DG 15:0_18:2

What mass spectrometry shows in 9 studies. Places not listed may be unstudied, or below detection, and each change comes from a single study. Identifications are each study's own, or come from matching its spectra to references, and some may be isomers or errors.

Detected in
* liver (Mus musculus) | 3 studies
* head (Drosophila melanogaster) | 1 study
* subcutaneous adipose tissue (Homo sapiens) | 1 study
* visceral adipose tissue (Homo sapiens) | 1 study
* stool (Homo sapiens) | 1 study
* adrenal gland (Mus musculus) | 1 study
* brown adipose tissue (Mus musculus) | 1 study
* ear skin (Mus musculus) | 1 study
* feces (Mus musculus) | 1 study
* kidney (Mus musculus) | 1 study
* small intestine (Mus musculus) | 1 study
* white adipose tissue (Mus musculus) | 1 study
* adipose tissue (Mus musculus) | 1 study
* inguinal adipose tissue (Mus musculus) | 1 study
* perigonadal adipose tissue (Mus musculus) | 1 study
* liver tumor (Mus musculus) | 1 study
* white adipose tissue (Myotis lucifugus) | 1 study

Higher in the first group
* Fads2 knockout vs wild type, in liver of 8-10 week old male C57BL/6J mice: 1.6× (n=3)